**Formate dehydrogenase 1 (FDH1), Saccharomyces cerevisiae [Q08911]**

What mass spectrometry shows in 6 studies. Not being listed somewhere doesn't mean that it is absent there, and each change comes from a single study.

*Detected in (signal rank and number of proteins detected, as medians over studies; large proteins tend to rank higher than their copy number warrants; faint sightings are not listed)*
- yeast bread (Triticum aestivum with Saccharomyces cerevisiae) | #300 of 1400 (1 study)

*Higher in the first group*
- stationary phase vs logarithmic phase, both in YPD medium, in Saccharomyces cerevisiae cells: 28x (n=2)
- ubc4 deletion vs wild type, in exponentially growing Saccharomyces cerevisiae W303 cells in YEPD medium at 25 °C: 1.4x (n=3)
- desiccated and rehydrated soluble fraction vs total lysate, in clarified lysate of Saccharomyces cerevisiae BY4742 cells from log-phase culture: 3.2x (n=3)

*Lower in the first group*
- nitrogen limitation (C/N 30) vs carbon limitation, in Saccharomyces cerevisiae chemostat cultures at dilution rate 0.2 per hour: 41x (n=2)
- nitrogen limitation (C/N 50) vs carbon limitation, in Saccharomyces cerevisiae chemostat cultures at dilution rate 0.2 per hour: 54x (n=2)
- nitrogen limitation (C/N 115) vs carbon limitation, in Saccharomyces cerevisiae chemostat cultures at dilution rate 0.2 per hour: 46x (n=2)
- two-compartment scale-down system with glucose gradients vs single well-mixed chemostat, in glucose-limited chemostat cultures of Saccharomyces cerevisiae CEN.PK113-7D: 1.7x (n=18)